Plasma small molecules in fasted young adult male normal littermates of Snell dwarf mice

The Snell dwarf mutation disables Pit1, a transcription factor needed to form the pituitary cells that secrete growth hormone, prolactin and TSH. The affected mice are small and long-lived. The males sampled here are normal-sized littermates, bled after a 4-hour fast, and their plasma was profiled by reversed-phase LC-MS with positive electrospray.

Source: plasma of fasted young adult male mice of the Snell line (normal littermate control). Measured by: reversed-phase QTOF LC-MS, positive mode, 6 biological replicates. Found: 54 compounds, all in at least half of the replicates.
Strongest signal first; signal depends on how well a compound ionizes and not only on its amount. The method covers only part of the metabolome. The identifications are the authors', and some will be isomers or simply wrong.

Leucine; Isoleucine; Tyrosine; Glucose; Butyrylcarnitine (tentative); LPC 16:0; Pyridoxal; 5-Aminopentanoic acid; Carnitine; Creatine; CAR 3:0 (tentative); Valine; Cholesterol; Tryptophan; MG 18:1; Pipecolic acid: found in 5 of 6; Pantothenic acid; Proline; Hexanoylcarnitine (tentative); Isovalerylcarnitine (tentative).
Citric acid; Uric acid: found in 5 of 6; Azelaic acid; Phenylalanine; 5-Hydroxytryptophan: found in 5 of 6; N-Acetylserine; Prostaglandin E2; N-Acetylphenylalanine; Thymidine; Elaidic acid: found in 5 of 6; Urocanic acid; AMP; N-Acetyltryptophan; LPC 20:0; Epinephrine: found in 5 of 6; Suberic acid; Sarcosine; Guanine; Choline; Glutathione disulfide.
Deoxyguanosine: found in 5 of 6; 2-Hydroxyquinoline: found in 3 of 6; Lysine; 1-Methyladenosine: found in 4 of 6; Uridine: found in 5 of 6; 3-Hydroxybenzaldehyde: found in 4 of 6; Progesterone; 4-Pyridoxic acid: found in 5 of 6; Deoxyuridine: found in 5 of 6; 1-Methylnicotinamide; LPE 18:0: found in 3 of 6; DG 16:0_16:0; Ornithine: found in 4 of 6; Norepinephrine.

Leucine and isoleucine give nearly equal top signals, followed by tyrosine, glucose and butyrylcarnitine. Identities for several acylcarnitines are tentative, and the ranking reflects detector response rather than absolute amounts.